CHLRE_10g422600v5 – NADH dehydrogenase [ubiquinone] flavoprotein 1, mitochondrial in Chlamydomonas reinhardtii

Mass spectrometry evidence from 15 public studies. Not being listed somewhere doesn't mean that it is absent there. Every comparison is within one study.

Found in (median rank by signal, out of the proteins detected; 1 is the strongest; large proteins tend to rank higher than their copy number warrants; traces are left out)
• cultured cells | #790 of 2600 (12 studies, middle half 660 to 950)

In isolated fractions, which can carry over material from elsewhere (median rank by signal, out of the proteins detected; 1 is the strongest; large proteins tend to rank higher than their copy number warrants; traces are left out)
• cultured cells, thylakoid membranes | #160 of 1300 (1 study)
• cultured cells, membranes | #340 of 1800 (1 study)
• cultured cells, thylakoids | #570 of 2200 (1 study)